## Cavia porcellus Protein transport protein SEC23 (SEC23B) [H0UYH6]

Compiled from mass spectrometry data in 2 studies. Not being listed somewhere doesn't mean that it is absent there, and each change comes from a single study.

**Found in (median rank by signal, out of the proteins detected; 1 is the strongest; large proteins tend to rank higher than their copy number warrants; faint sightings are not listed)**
* choroid | rank 2600 of 6700 (1 study)
* sclera | rank 2900 of 6100 (1 study)
* retina | rank 3300 of 6600 (1 study)

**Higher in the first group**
* left ventricle free wall of guinea pig hearts; aortic constriction plus isoproterenol heart failure vs sham control: 1.3x (n=4)